# ola1 (Obg-like ATPase 1) in Xenopus tropicalis

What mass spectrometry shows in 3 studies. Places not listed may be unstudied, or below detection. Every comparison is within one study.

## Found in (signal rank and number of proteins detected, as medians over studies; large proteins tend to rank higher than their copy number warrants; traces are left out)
- embryo  rank 630 of 1900 (1 study)
- toe tip  rank 780 of 2300 (1 study)
- back skin  rank 890 of 2100 (1 study)
- toe tip with claw  rank 1100 of 2100 (1 study)

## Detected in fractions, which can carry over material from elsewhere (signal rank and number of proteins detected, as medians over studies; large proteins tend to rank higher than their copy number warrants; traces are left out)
- skin, stratum corneum  rank 340 of 1200 (1 study)